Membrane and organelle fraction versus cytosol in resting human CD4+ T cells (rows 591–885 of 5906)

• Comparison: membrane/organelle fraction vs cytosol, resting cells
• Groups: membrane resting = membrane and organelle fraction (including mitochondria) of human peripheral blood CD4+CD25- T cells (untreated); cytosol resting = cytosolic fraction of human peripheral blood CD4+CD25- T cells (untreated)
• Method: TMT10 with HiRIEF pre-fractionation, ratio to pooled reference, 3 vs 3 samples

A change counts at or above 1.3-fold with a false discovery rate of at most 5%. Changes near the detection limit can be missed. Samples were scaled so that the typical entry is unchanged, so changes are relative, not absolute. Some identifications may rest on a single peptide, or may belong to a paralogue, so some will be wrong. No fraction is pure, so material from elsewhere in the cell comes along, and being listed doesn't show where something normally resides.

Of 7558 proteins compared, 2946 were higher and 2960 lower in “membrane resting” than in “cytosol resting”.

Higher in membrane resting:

| symbol | accession | protein name | fold | replicates agreeing |
| --- | --- | --- | --- | --- |
| TMEM70 | Q9BUB7 | Transmembrane protein 70, mitochondrial | 5.5-fold | 3/3 |
| CDK5RAP3 | Q96JB5 | CDK5 regulatory subunit-associated protein 3 | 5.5-fold | 3/3 |
| SARAF | Q96BY9 | Store-operated calcium entry-associated regulatory factor | 5.5-fold | 3/3 |
| MTFMT | Q96DP5 | Methionyl-tRNA formyltransferase, mitochondrial | 5.5-fold | 3/3 |
| BCS1L | Q9Y276 | Mitochondrial chaperone BCS1 | 5.5-fold | 3/3 |
| CLPTM1L | Q96KA5 | Lipid scramblase CLPTM1L | 5.5-fold | 3/3 |
| ATP5F1C | P36542 | ATP synthase F(1) complex subunit gamma, mitochondrial | 5.5-fold | 3/3 |
| GLRX5 | Q86SX6 | Glutaredoxin-related protein 5, mitochondrial | 5.5-fold | 3/3 |
| BET1 | O15155 | BET1 homolog | 5.5-fold | 3/3 |
| MRPL46 | Q9H2W6 | Large ribosomal subunit protein mL46 | 5.4-fold | 3/3 |
| TMLHE | Q9NVH6 | Trimethyllysine dioxygenase, mitochondrial | 5.4-fold | 3/3 |
| LPGAT1 | Q92604 | Acyl-CoA:lysophosphatidylglycerol acyltransferase 1 | 5.4-fold | 3/3 |
| PRXL2A | Q9BRX8 | Peroxiredoxin-like 2A | 5.4-fold | 3/3 |
| GYPC | P04921 | Glycophorin-C | 5.4-fold | 3/3 |
| CLYBL | Q8N0X4 | Citramalyl-CoA lyase, mitochondrial | 5.4-fold | 3/3 |
| CERS5 | ENSP00000369536.4 | ceramide synthase 5 | 5.4-fold | 3/3 |
| MRPL2 | Q5T653 | Large ribosomal subunit protein uL2m | 5.4-fold | 3/3 |
| ATL3 | Q6DD88 | Atlastin-3 | 5.4-fold | 3/3 |
| PCYOX1 | Q9UHG3 | Prenylcysteine oxidase 1 | 5.4-fold | 3/3 |
| TOMM40 | O96008 | Mitochondrial import receptor subunit TOM40 homolog | 5.4-fold | 3/3 |
| SDHA | P31040 | Succinate dehydrogenase [ubiquinone] flavoprotein subunit, mitochondrial | 5.4-fold | 3/3 |
| ETFA | P13804 | Electron transfer flavoprotein subunit alpha, mitochondrial | 5.4-fold | 3/3 |
| ZDHHC6 | Q9H6R6 | Palmitoyltransferase ZDHHC6 | 5.4-fold | 3/3 |
| HSD17B11 | ENSP00000423775.1 | hydroxysteroid 17-beta dehydrogenase 11 | 5.4-fold | 3/3 |
| COA6 | Q5JTJ3 | Cytochrome c oxidase assembly factor 6 homolog | 5.4-fold | 3/3 |
| CKAP4 | Q07065 | Cytoskeleton-associated protein 4 | 5.4-fold | 3/3 |
| SEC11C | ENSP00000482872.1 | SEC11 homolog C, signal peptidase complex subunit | 5.4-fold | 3/3 |
| MECR | Q9BV79 | Enoyl-[acyl-carrier-protein] reductase, mitochondrial | 5.3-fold | 3/3 |
| UBAC2 | Q8NBM4 | Ubiquitin-associated domain-containing protein 2 | 5.3-fold | 3/3 |
| MCUB | Q9NWR8 | Calcium uniporter regulatory subunit MCUb, mitochondrial | 5.3-fold | 3/3 |
| SCP2 | P22307 | Sterol carrier protein 2 | 5.3-fold | 3/3 |
| TMEM245 | Q9H330 | Transmembrane protein 245 | 5.3-fold | 3/3 |
| TIMM44 | O43615 | Mitochondrial import inner membrane translocase subunit TIM44 | 5.3-fold | 3/3 |
| ACO2 | Q99798 | Aconitate hydratase, mitochondrial | 5.3-fold | 3/3 |
| PDE3B | Q13370 | cGMP-inhibited 3',5'-cyclic phosphodiesterase 3B | 5.3-fold | 3/3 |
| LDAH | Q9H6V9 | Lipid droplet-associated hydrolase | 5.3-fold | 3/3 |
| MRPS27 | Q92552 | Small ribosomal subunit protein mS27 | 5.3-fold | 3/3 |
| COA7 | Q96BR5 | Cytochrome c oxidase assembly factor 7 | 5.3-fold | 3/3 |
| SDHB | P21912 | Succinate dehydrogenase [ubiquinone] iron-sulfur subunit, mitochondrial | 5.3-fold | 3/3 |
| MUL1 | Q969V5 | Mitochondrial ubiquitin ligase activator of NFKB 1 | 5.3-fold | 3/3 |
| NDUFA11 | Q86Y39 | NADH dehydrogenase [ubiquinone] 1 alpha subcomplex subunit 11 | 5.3-fold | 3/3 |
| ATP2A3 | Q93084 | Sarcoplasmic/endoplasmic reticulum calcium ATPase 3 | 5.3-fold | 3/3 |
| TMCO1 | ENSP00000375975.5 | transmembrane and coiled-coil domains 1 | 5.3-fold | 3/3 |
| HLA-F | P30511 | HLA class I histocompatibility antigen, alpha chain F | 5.3-fold | 3/3 |
| UQCR10 | Q9UDW1 | Cytochrome b-c1 complex subunit 9 | 5.3-fold | 3/3 |
| TOR1AIP1 | ENSP00000271583.3 | torsin 1A interacting protein 1 | 5.3-fold | 2/2 |
| IQCC | Q4KMZ1 | IQ domain-containing protein C | 5.3-fold | 3/3 |
| LRRC8D | Q7L1W4 | Volume-regulated anion channel subunit LRRC8D | 5.3-fold | 3/3 |
| B2M | ENSP00000453186.1 | beta-2-microglobulin | 5.2-fold | 3/3 |
| SLC25A11 | ENSP00000458993.1 | solute carrier family 25 member 11 | 5.2-fold | 3/3 |
| KGD4 | P82909 | Alpha-ketoglutarate dehydrogenase component 4 | 5.2-fold | 3/3 |
| PLAUR | Q03405 | Urokinase plasminogen activator surface receptor | 5.2-fold | 3/3 |
| OSBPL8 | Q9BZF1 | Oxysterol-binding protein-related protein 8 | 5.2-fold | 3/3 |
| HSPE1 | P61604 | 10 kDa heat shock protein, mitochondrial | 5.2-fold | 3/3 |
| TIMM10 | P62072 | Mitochondrial import inner membrane translocase subunit Tim10 | 5.2-fold | 3/3 |
| MRPL16 | Q9NX20 | Large ribosomal subunit protein uL16m | 5.2-fold | 3/3 |
| COQ9 | O75208 | Ubiquinone biosynthesis protein COQ9, mitochondrial | 5.2-fold | 3/3 |
| SRPRB | Q9Y5M8 | Signal recognition particle receptor subunit beta | 5.2-fold | 3/3 |
| VAMP3 | Q15836 | Vesicle-associated membrane protein 3 | 5.2-fold | 3/3 |
| GOLM2 | Q6P4E1 | Protein GOLM2 | 5.2-fold | 3/3 |
| NDUFV2 | P19404 | NADH dehydrogenase [ubiquinone] flavoprotein 2, mitochondrial | 5.2-fold | 3/3 |
| SLC35C1 | Q96A29 | GDP-fucose transporter 1 | 5.2-fold | 3/3 |
| CD63 | ENSP00000450191.1 | CD63 molecule | 5.2-fold | 3/3 |
| MTCH2 | Q9Y6C9 | Mitochondrial carrier homolog 2 | 5.2-fold | 3/3 |
| ATAD3A | Q9NVI7 | ATPase family AAA domain-containing protein 3A | 5.2-fold | 3/3 |
| RHOT2 | Q8IXI1 | Mitochondrial Rho GTPase 2 | 5.2-fold | 3/3 |
| NIPSNAP1 | Q9BPW8 | Protein NipSnap homolog 1 | 5.2-fold | 3/3 |
| CDC42SE2 | ENSP00000426779.1 | CDC42 small effector 2 | 5.2-fold | 3/3 |
| TMEM11 | P17152 | Transmembrane protein 11, mitochondrial | 5.2-fold | 3/3 |
| TECR | Q9NZ01 | Very-long-chain enoyl-CoA reductase | 5.2-fold | 3/3 |
| ERG28 | Q9UKR5 | Ergosterol biosynthetic protein 28 homolog | 5.2-fold | 3/3 |
| SCAP | Q12770 | Sterol regulatory element-binding protein cleavage-activating protein | 5.1-fold | 3/3 |
| SLC25A24 | Q6NUK1 | Mitochondrial adenyl nucleotide antiporter SLC25A24 | 5.1-fold | 3/3 |
| GPR89A | B7ZAQ6 | Golgi pH regulator A | 5.1-fold | 3/3 |
| ACP6 | Q9NPH0 | Lysophosphatidic acid phosphatase type 6 | 5.1-fold | 3/3 |
| RDH13 | Q8NBN7 | Retinol dehydrogenase 13 | 5.1-fold | 3/3 |
| PIGK | Q92643 | GPI-anchor transamidase | 5.1-fold | 3/3 |
| RETREG3 | Q86VR2 | Reticulophagy regulator 3 | 5.1-fold | 3/3 |
| SLC25A51 | Q9H1U9 | Mitochondrial nicotinamide adenine dinucleotide transporter SLC25A51 | 5.1-fold | 3/3 |
| MMUT | P22033 | Methylmalonyl-CoA mutase, mitochondrial | 5.1-fold | 3/3 |
| FAM177A1 | ENSP00000452223.1 | family with sequence similarity 177 member A1 | 5.1-fold | 3/3 |
| C6orf47 | O95873 | Uncharacterized protein C6orf47 | 5.1-fold | 3/3 |
| COX19 | Q49B96 | Cytochrome c oxidase assembly protein COX19 | 5.1-fold | 3/3 |
| SLC10A7 | Q0GE19 | Sodium/bile acid cotransporter 7 | 5.1-fold | 2/2 |
| ABHD11 | Q8NFV4 | sn-1-specific diacylglycerol lipase ABHD11 | 5.1-fold | 3/3 |
| MCCC1 | Q96RQ3 | Methylcrotonoyl-CoA carboxylase subunit alpha, mitochondrial | 5.1-fold | 3/3 |
| MRPL19 | P49406 | Large ribosomal subunit protein bL19m | 5.1-fold | 3/3 |
| POLDIP2 | ENSP00000477665.2 | polymerase (DNA) delta interacting protein 2 | 5.1-fold | 3/3 |
| UBXN4 | Q92575 | UBX domain-containing protein 4 | 5.1-fold | 3/3 |
| SOD2 | P04179 | Superoxide dismutase [Mn], mitochondrial | 5.1-fold | 3/3 |
| SHMT2 | P34897 | Serine hydroxymethyltransferase, mitochondrial | 5.1-fold | 3/3 |
| IMMT | Q16891 | MICOS complex subunit MIC60 | 5.1-fold | 3/3 |
| QRSL1 | Q9H0R6 | Glutamyl-tRNA(Gln) amidotransferase subunit A, mitochondrial | 5.1-fold | 3/3 |
| MRPS33 | ENSP00000420709.1 | mitochondrial ribosomal protein S33 | 5.1-fold | 3/3 |
| MBOAT7 | Q96N66 | Membrane-bound acylglycerophosphatidylinositol O-acyltransferase MBOAT7 | 5.1-fold | 3/3 |
| TAPT1 | Q6NXT6 | Transmembrane anterior posterior transformation protein 1 homolog | 5.1-fold | 3/3 |
| DPM1 | O60762 | Dolichol-phosphate mannosyltransferase subunit 1 | 5.1-fold | 3/3 |
| WARS2 | Q9UGM6 | Tryptophan--tRNA ligase, mitochondrial | 5.1-fold | 3/3 |
| BCL2L13 | Q9BXK5 | Bcl-2-like protein 13 | 5.1-fold | 3/3 |
| DNAJC30 | Q96LL9 | DnaJ homolog subfamily C member 30, mitochondrial | 5.1-fold | 3/3 |
| P4HA1 | P13674 | Prolyl 4-hydroxylase subunit alpha-1 | 5.1-fold | 3/3 |
| SSR1 | ENSP00000417290.1 | signal sequence receptor subunit 1 | 5.1-fold | 3/3 |
| MSRB2 | Q9Y3D2 | Methionine-R-sulfoxide reductase B2, mitochondrial | 5.1-fold | 3/3 |
| SUCLG1 | P53597 | Succinate--CoA ligase [ADP/GDP-forming] subunit alpha, mitochondrial | 5.1-fold | 3/3 |
| ISCA1 | Q9BUE6 | Iron-sulfur cluster assembly 1 homolog, mitochondrial | 5.1-fold | 3/3 |
| SLC43A3 | ENSP00000435893.1 | solute carrier family 43 member 3 | 5-fold | 3/3 |
| UQCRH | P07919 | Cytochrome b-c1 complex subunit 6, mitochondrial | 5-fold | 3/3 |
| RAP1B | ENSP00000444467.1 | RAP1B, member of RAS oncogene family | 5-fold | 3/3 |
| MRPS15 | P82914 | Small ribosomal subunit protein uS15m | 5-fold | 3/3 |
| MGST2 | Q99735 | Microsomal glutathione S-transferase 2 | 5-fold | 3/3 |
| NDUFS6 | O75380 | NADH dehydrogenase [ubiquinone] iron-sulfur protein 6, mitochondrial | 5-fold | 3/3 |
| GRPEL1 | Q9HAV7 | GrpE protein homolog 1, mitochondrial | 5-fold | 3/3 |
| BNIP1 | Q12981 | Vesicle transport protein SEC20 | 5-fold | 3/3 |
| GOT2 | P00505 | Aspartate aminotransferase, mitochondrial | 5-fold | 3/3 |
| RFTN1 | Q14699 | Raftlin | 5-fold | 3/3 |
| CYP20A1 | Q6UW02 | Cytochrome P450 20A1 | 5-fold | 3/3 |
| GOLGA8N | ENSP00000454473.1 | golgin A8 family member N | 5-fold | 2/2 |
| BCAP31 | P51572 | B-cell receptor-associated protein 31 | 5-fold | 3/3 |
| NDUFAF2 | Q8N183 | NADH dehydrogenase [ubiquinone] 1 alpha subcomplex assembly factor 2 | 5-fold | 3/3 |
| HSPD1 | P10809 | 60 kDa heat shock protein, mitochondrial | 5-fold | 3/3 |
| TMED10 | P49755 | Transmembrane emp24 domain-containing protein 10 | 5-fold | 3/3 |
| ZNF263 | ENSP00000444497.1 | zinc finger protein 263 | 5-fold | 2/2 |
| OS9 | ENSP00000413112.2 | OS9, endoplasmic reticulum lectin | 5-fold | 3/3 |
| UBE2J2 | ENSP00000393301.1 | ubiquitin conjugating enzyme E2 J2 | 5-fold | 3/3 |
| DMAC2L | Q99766 | ATP synthase subunit s, mitochondrial | 5-fold | 3/3 |
| CLCC1 | Q96S66 | Chloride channel CLIC-like protein 1 | 5-fold | 3/3 |
| MGME1 | Q9BQP7 | Mitochondrial genome maintenance exonuclease 1 | 5-fold | 3/3 |
| SPRYD4 | Q8WW59 | SPRY domain-containing protein 4 | 5-fold | 3/3 |
| RINT1 | Q6NUQ1 | RAD50-interacting protein 1 | 5-fold | 3/3 |
| ERMP1 | Q7Z2K6 | Endoplasmic reticulum metallopeptidase 1 | 5-fold | 3/3 |
| GDE1 | Q9NZC3 | Glycerophosphodiester phosphodiesterase 1 | 5-fold | 3/3 |
| ECI2 | ENSP00000354737.2 | enoyl-CoA delta isomerase 2 | 5-fold | 3/3 |
| GCSH | P23434 | Glycine cleavage system H protein, mitochondrial | 4.9-fold | 3/3 |
| RMDN2 | Q96LZ7 | Regulator of microtubule dynamics protein 2 | 4.9-fold | 3/3 |
| SCCPDH | Q8NBX0 | Saccharopine dehydrogenase-like oxidoreductase | 4.9-fold | 3/3 |
| GFM1 | Q96RP9 | Elongation factor G, mitochondrial | 4.9-fold | 3/3 |
| NOMO2 | Q5JPE7 | BOS complex subunit NOMO2 | 4.9-fold | 3/3 |
| CDC42SE1 | Q9NRR8 | CDC42 small effector protein 1 | 4.9-fold | 3/3 |
| UQCC1 | Q9NVA1 | Ubiquinol-cytochrome c reductase complex assembly factor 1 | 4.9-fold | 3/3 |
| ATP5PO | P48047 | ATP synthase peripheral stalk subunit OSCP, mitochondrial | 4.9-fold | 3/3 |
| HDHD5 | Q9BXW7 | Haloacid dehalogenase-like hydrolase domain-containing 5 | 4.9-fold | 3/3 |
| STING1 | Q86WV6 | Stimulator of interferon genes protein | 4.9-fold | 3/3 |
| VAMP4 | O75379 | Vesicle-associated membrane protein 4 | 4.9-fold | 3/3 |
| HMOX2 | ENSP00000477572.1 | heme oxygenase 2 | 4.9-fold | 3/3 |
| NDUFS1 | P28331 | NADH-ubiquinone oxidoreductase 75 kDa subunit, mitochondrial | 4.9-fold | 3/3 |
| MMGT1 | Q8N4V1 | ER membrane protein complex subunit 5 | 4.9-fold | 3/3 |
| CYB5B | ENSP00000423679.1 | cytochrome b5 type B | 4.9-fold | 3/3 |
| MRPS22 | ENSP00000419303.1 | mitochondrial ribosomal protein S22 | 4.9-fold | 3/3 |

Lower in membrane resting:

| gene | protein id | protein | fold | replicates agreeing |
| --- | --- | --- | --- | --- |
| MAPKAPK5 | ENSP00000448408.2 | mitogen-activated protein kinase-activated protein kinase 5 | 3.6-fold | 3/3 |
| RPS6KA3 | P51812 | Ribosomal protein S6 kinase alpha-3 | 3.6-fold | 3/3 |
| RNH1 | P13489 | Ribonuclease inhibitor | 3.6-fold | 3/3 |
| NAA10 | P41227 | N-alpha-acetyltransferase 10 | 3.6-fold | 3/3 |
| TAX1BP3 | O14907 | Tax1-binding protein 3 | 3.6-fold | 2/2 |
| PSMF1 | ENSP00000246015.4 | proteasome inhibitor subunit 1 | 3.6-fold | 3/3 |
| DRG2 | P55039 | Developmentally-regulated GTP-binding protein 2 | 3.6-fold | 3/3 |
| UBA5 | Q9GZZ9 | Ubiquitin-like modifier-activating enzyme 5 | 3.6-fold | 3/3 |
| RNF14 | Q9UBS8 | E3 ubiquitin-protein ligase RNF14 | 3.6-fold | 3/3 |
| MAPK8 | P45983 | Mitogen-activated protein kinase 8 | 3.6-fold | 3/3 |
| NAPRT | Q6XQN6 | Nicotinate phosphoribosyltransferase | 3.6-fold | 3/3 |
| SEPTIN10 | Q9P0V9 | Septin-10 | 3.6-fold | 2/2 |
| FRYL | O94915 | Protein furry homolog-like | 3.6-fold | 3/3 |
| CAPG | P40121 | Macrophage-capping protein | 3.6-fold | 3/3 |
| RNF31 | Q96EP0 | E3 ubiquitin-protein ligase RNF31 | 3.6-fold | 3/3 |
| EPPK1 | ENSP00000456124.2 | epiplakin 1 | 3.6-fold | 3/3 |
| DYNC1LI1 | Q9Y6G9 | Cytoplasmic dynein 1 light intermediate chain 1 | 3.6-fold | 3/3 |
| NFKBIB | ENSP00000375929.4 | NFKB inhibitor beta | 3.6-fold | 3/3 |
| NT5C2 | P49902 | Cytosolic purine 5'-nucleotidase | 3.6-fold | 3/3 |
| FAH | ENSP00000454271.1 | fumarylacetoacetate hydrolase (fumarylacetoacetase) | 3.6-fold | 3/3 |
| GMFG | O60234 | Glia maturation factor gamma | 3.6-fold | 3/3 |
| WARS1 | P23381 | Tryptophan--tRNA ligase, cytoplasmic | 3.6-fold | 3/3 |
| TRIM5 | Q9C035 | Tripartite motif-containing protein 5 | 3.6-fold | 3/3 |
| FASN | P49327 | Fatty acid synthase | 3.6-fold | 3/3 |
| DNM1 | ENSP00000486437.1 | dynamin 1 | 3.6-fold | 3/3 |
| C12orf57 | Q99622 | Protein C10 | 3.5-fold | 3/3 |
| IPO5 | O00410 | Importin-5 | 3.5-fold | 3/3 |
| TPP2 | ENSP00000365220.3 | tripeptidyl peptidase 2 | 3.5-fold | 3/3 |
| PSMD5 | Q16401 | 26S proteasome non-ATPase regulatory subunit 5 | 3.5-fold | 3/3 |
| HIKESHI | ENSP00000432699.1 | Hikeshi, heat shock protein nuclear import factor | 3.5-fold | 3/3 |
| PDCL3 | Q9H2J4 | Phosducin-like protein 3 | 3.5-fold | 3/3 |
| UBE2G1 | P62253 | Ubiquitin-conjugating enzyme E2 G1 | 3.5-fold | 3/3 |
| EEF2 | P13639 | Elongation factor 2 | 3.5-fold | 3/3 |
| LYPLA2 | O95372 | Acyl-protein thioesterase 2 | 3.5-fold | 3/3 |
| INPP4B | O15327 | Inositol polyphosphate 4-phosphatase type II | 3.5-fold | 3/3 |
| PARVG | Q9HBI0 | Gamma-parvin | 3.5-fold | 3/3 |
| DPH1 | Q9BZG8 | 2-(3-amino-3-carboxypropyl)histidine synthase subunit 1 | 3.5-fold | 2/2 |
| MYO18A | ENSP00000486682.1 | myosin XVIIIA | 3.5-fold | 3/3 |
| APRT | P07741 | Adenine phosphoribosyltransferase | 3.5-fold | 3/3 |
| TES | Q9UGI8 | Testin | 3.5-fold | 3/3 |
| TLN1 | Q9Y490 | Talin-1 | 3.5-fold | 3/3 |
| LASP1 | Q14847 | LIM and SH3 domain protein 1 | 3.5-fold | 3/3 |
| EIF3M | Q7L2H7 | Eukaryotic translation initiation factor 3 subunit M | 3.5-fold | 3/3 |
| CZIB | Q9NWV4 | CXXC motif containing zinc binding protein | 3.5-fold | 3/3 |
| FKBP1A | P62942 | Peptidyl-prolyl cis-trans isomerase FKBP1A | 3.5-fold | 3/3 |
| NUDT15 | Q9NV35 | Nucleotide triphosphate diphosphatase NUDT15 | 3.5-fold | 3/3 |
| ARAP3 | Q8WWN8 | Arf-GAP with Rho-GAP domain, ANK repeat and PH domain-containing protein 3 | 3.5-fold | 3/3 |
| RGS3 | P49796 | Regulator of G-protein signaling 3 | 3.5-fold | 3/3 |
| GSTM1 | P09488 | Glutathione S-transferase Mu 1 | 3.5-fold | 3/3 |
| IPCEF1 | ENSP00000430287.1 | interaction protein for cytohesin exchange factors 1 | 3.5-fold | 3/3 |
| OTULIN | Q96BN8 | Ubiquitin thioesterase otulin | 3.5-fold | 3/3 |
| UEVLD | Q8IX04 | Ubiquitin-conjugating enzyme E2 variant 3 | 3.5-fold | 3/3 |
| EIF4E3 | Q8N5X7 | Eukaryotic translation initiation factor 4E type 3 | 3.5-fold | 3/3 |
| GBP2 | P32456 | Guanylate-binding protein 2 | 3.5-fold | 3/3 |
| IRAK4 | Q9NWZ3 | Interleukin-1 receptor-associated kinase 4 | 3.5-fold | 3/3 |
| NFKB2 | Q00653 | Nuclear factor NF-kappa-B p100 subunit | 3.5-fold | 3/3 |
| AK5 | Q9Y6K8 | Adenylate kinase isoenzyme 5 | 3.5-fold | 2/2 |
| NADSYN1 | Q6IA69 | Glutamine-dependent NAD(+) synthetase | 3.5-fold | 3/3 |
| DPP3 | Q9NY33 | Dipeptidyl peptidase 3 | 3.5-fold | 3/3 |
| ROCK1 | Q13464 | Rho-associated protein kinase 1 | 3.5-fold | 3/3 |
| ANXA5 | P08758 | Annexin A5 | 3.5-fold | 3/3 |
| MTR | Q99707 | Methionine synthase | 3.5-fold | 3/3 |
| ASNS | P08243 | Asparagine synthetase [glutamine-hydrolyzing] | 3.5-fold | 3/3 |
| TRIM21 | P19474 | E3 ubiquitin-protein ligase TRIM21 | 3.5-fold | 3/3 |
| CFL1 | P23528 | Cofilin-1 | 3.5-fold | 3/3 |
| UBE2O | Q9C0C9 | (E3-independent) E2 ubiquitin-conjugating enzyme | 3.5-fold | 3/3 |
| PANK2 | Q9BZ23 | Pantothenate kinase 2, mitochondrial | 3.5-fold | 3/3 |
| RIGI | O95786 | Antiviral innate immune response receptor RIG-I | 3.5-fold | 3/3 |
| TCP11L2 | Q8N4U5 | T-complex protein 11-like protein 2 | 3.5-fold | 3/3 |
| MDH1 | P40925 | Malate dehydrogenase, cytoplasmic | 3.5-fold | 3/3 |
| DDX19A | ENSP00000410243.2 | DEAD-box helicase 19A | 3.5-fold | 3/3 |
| NBDY | A0A0U1RRE5 | Negative regulator of P-body association | 3.5-fold | 3/3 |
| IQGAP1 | P46940 | Ras GTPase-activating-like protein IQGAP1 | 3.5-fold | 3/3 |
| MYL12A | P19105 | Myosin regulatory light chain 12A | 3.5-fold | 3/3 |
| AAMP | ENSP00000416394.1 | angio associated migratory cell protein | 3.5-fold | 3/3 |
| UBE2E3 | ENSP00000473345.1 | ubiquitin conjugating enzyme E2 E3 | 3.5-fold | 3/3 |
| COMMD9 | Q9P000 | COMM domain-containing protein 9 | 3.5-fold | 3/3 |
| FAIM | Q9NVQ4 | Fas apoptotic inhibitory molecule 1 | 3.5-fold | 2/2 |
| GMDS | O60547 | GDP-mannose 4,6 dehydratase | 3.5-fold | 3/3 |
| TTC39C | Q8N584 | Tetratricopeptide repeat protein 39C | 3.5-fold | 3/3 |
| RABEPK | Q7Z6M1 | Rab9 effector protein with kelch motifs | 3.5-fold | 3/3 |
| GYS1 | P13807 | Glycogen [starch] synthase, muscle | 3.5-fold | 3/3 |
| NAA50 | ENSP00000417837.1 | N(alpha)-acetyltransferase 50, NatE catalytic subunit | 3.5-fold | 3/3 |
| VCL | P18206 | Vinculin | 3.5-fold | 3/3 |
| UBR4 | Q5T4S7 | E3 ubiquitin-protein ligase UBR4 | 3.5-fold | 3/3 |
| TACC3 | Q9Y6A5 | Transforming acidic coiled-coil-containing protein 3 | 3.5-fold | 3/3 |
| PFKL | P17858 | ATP-dependent 6-phosphofructokinase, liver type | 3.5-fold | 3/3 |
| CDK6 | Q00534 | Cyclin-dependent kinase 6 | 3.5-fold | 3/3 |
| PSAT1 | Q9Y617 | Phosphoserine aminotransferase | 3.5-fold | 3/3 |
| DYNC1H1 | Q14204 | Cytoplasmic dynein 1 heavy chain 1 | 3.5-fold | 3/3 |
| CAD | P27708 | Multifunctional protein CAD | 3.5-fold | 3/3 |
| DNPH1 | O43598 | 5-hydroxymethyl-dUMP N-hydrolase | 3.5-fold | 3/3 |
| TXNDC9 | O14530 | Thioredoxin domain-containing protein 9 | 3.5-fold | 3/3 |
| MTURN | ENSP00000415658.1 | maturin, neural progenitor differentiation regulator homolog (Xenopus) | 3.4-fold | 3/3 |
| NUBP1 | P53384 | Cytosolic Fe-S cluster assembly factor NUBP1 | 3.4-fold | 3/3 |
| MKNK2 | Q9HBH9 | MAP kinase-interacting serine/threonine-protein kinase 2 | 3.4-fold | 3/3 |
| BROX | Q5VW32 | BRO1 domain-containing protein BROX | 3.4-fold | 3/3 |
| CAPN7 | Q9Y6W3 | Calpain-7 | 3.4-fold | 3/3 |
| SERGEF | Q9UGK8 | Secretion-regulating guanine nucleotide exchange factor | 3.4-fold | 3/3 |
| MVD | P53602 | Diphosphomevalonate decarboxylase | 3.4-fold | 3/3 |
| RANBP1 | P43487 | Ran-specific GTPase-activating protein | 3.4-fold | 3/3 |
| LZTFL1 | ENSP00000439522.1 | leucine zipper transcription factor like 1 | 3.4-fold | 3/3 |
| PSMD10 | O75832 | 26S proteasome non-ATPase regulatory subunit 10 | 3.4-fold | 3/3 |
| IFT27 | Q9BW83 | Intraflagellar transport protein 27 homolog | 3.4-fold | 3/3 |
| NUBP2 | Q9Y5Y2 | Cytosolic Fe-S cluster assembly factor NUBP2 | 3.4-fold | 3/3 |
| TPMT | P51580 | Thiopurine S-methyltransferase | 3.4-fold | 3/3 |
| CRKL | P46109 | Crk-like protein | 3.4-fold | 3/3 |
| FBXW2 | Q9UKT8 | F-box/WD repeat-containing protein 2 | 3.4-fold | 3/3 |
| GGCT | O75223 | Gamma-glutamylcyclotransferase | 3.4-fold | 3/3 |
| NACA | E9PAV3 | Nascent polypeptide-associated complex subunit alpha, muscle-specific form | 3.4-fold | 3/3 |
| CASP8 | Q14790 | Caspase-8 | 3.4-fold | 3/3 |
| GNPDA1 | P46926 | Glucosamine-6-phosphate deaminase 1 | 3.4-fold | 3/3 |
| TBC1D24 | Q9ULP9 | TBC1 domain family member 24 | 3.4-fold | 3/3 |
| ANK1 | P16157 | Ankyrin-1 | 3.4-fold | 3/3 |
| SEC31A | O94979 | Protein transport protein Sec31A | 3.4-fold | 3/3 |
| EPHX2 | P34913 | Bifunctional epoxide hydrolase 2 | 3.4-fold | 3/3 |
| ATXN10 | Q9UBB4 | Ataxin-10 | 3.4-fold | 3/3 |
| CRYL1 | Q9Y2S2 | Lambda-crystallin homolog | 3.4-fold | 3/3 |
| DUSP3 | P51452 | Dual specificity protein phosphatase 3 | 3.4-fold | 3/3 |
| FN3KRP | Q9HA64 | Ketosamine-3-kinase | 3.4-fold | 3/3 |
| UBE2L3 | P68036 | Ubiquitin-conjugating enzyme E2 L3 | 3.4-fold | 3/3 |
| MYO5A | ENSP00000348693.6 | myosin VA | 3.4-fold | 3/3 |
| SOD1 | P00441 | Superoxide dismutase [Cu-Zn] | 3.4-fold | 3/3 |
| DYNC1I2 | Q13409 | Cytoplasmic dynein 1 intermediate chain 2 | 3.4-fold | 3/3 |
| HPCAL4 | Q9UM19 | Hippocalcin-like protein 4 | 3.4-fold | 3/3 |
| PTPN7 | P35236 | Tyrosine-protein phosphatase non-receptor type 7 | 3.4-fold | 3/3 |
| IFIH1 | ENSP00000263642.2 | interferon induced with helicase C domain 1 | 3.4-fold | 3/3 |
| PHACTR2 | ENSP00000356556.4 | phosphatase and actin regulator 2 | 3.4-fold | 3/3 |
| SLC35E3 | Q7Z769 | Solute carrier family 35 member E3 | 3.4-fold | 2/2 |
| SCRN1 | Q12765 | Secernin-1 | 3.4-fold | 3/3 |
| HERC4 | Q5GLZ8 | Probable E3 ubiquitin-protein ligase HERC4 | 3.4-fold | 3/3 |
| AKR1B1 | P15121 | Aldo-keto reductase family 1 member B1 | 3.4-fold | 3/3 |
| NIBAN2 | Q96TA1 | Protein Niban 2 | 3.4-fold | 3/3 |
| AGL | P35573 | Glycogen debranching enzyme | 3.4-fold | 3/3 |
| HIF1AN | Q9NWT6 | Hypoxia-inducible factor 1-alpha inhibitor | 3.4-fold | 3/3 |
| ELP1 | O95163 | Elongator complex protein 1 | 3.4-fold | 3/3 |
| GALM | Q96C23 | Galactose mutarotase | 3.4-fold | 3/3 |
| NMRAL1 | Q9HBL8 | NmrA-like family domain-containing protein 1 | 3.4-fold | 3/3 |
| FTL | P02792 | Ferritin light chain | 3.4-fold | 3/3 |
| EIF3L | Q9Y262 | Eukaryotic translation initiation factor 3 subunit L | 3.4-fold | 3/3 |
| PPP2R5E | Q16537 | Serine/threonine-protein phosphatase 2A 56 kDa regulatory subunit epsilon isoform | 3.4-fold | 3/3 |
| OSTF1 | Q92882 | Osteoclast-stimulating factor 1 | 3.4-fold | 3/3 |
| XPOT | O43592 | Exportin-T | 3.4-fold | 3/3 |
| IST1 | P53990 | IST1 homolog | 3.4-fold | 3/3 |
| EIF2B5 | ENSP00000273783.3 | eukaryotic translation initiation factor 2B subunit epsilon | 3.4-fold | 3/3 |
| STK17B | O94768 | Serine/threonine-protein kinase 17B | 3.4-fold | 3/3 |
| CASP1 | P29466 | Caspase-1 | 3.4-fold | 3/3 |